Title: Pseudomonas aeruginosa Probable metallopeptidase (PA14_58375) [A0A0H2ZM75]

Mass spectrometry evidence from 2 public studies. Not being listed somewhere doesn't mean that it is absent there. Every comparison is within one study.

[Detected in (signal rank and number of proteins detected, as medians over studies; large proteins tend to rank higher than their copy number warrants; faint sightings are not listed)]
- pellicle biofilm: #300 of 1800 (1 study)

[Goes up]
- Pseudomonas aeruginosa PA14 liquid cultures; 3 h vs 1 h of growth: 1.6× (n=4)
- Pseudomonas aeruginosa PA14 liquid cultures; 6 h vs 1 h of growth: 1.6× (n=4)
- Pseudomonas aeruginosa PA14 liquid cultures; 10 h vs 1 h of growth: 1.6× (n=4)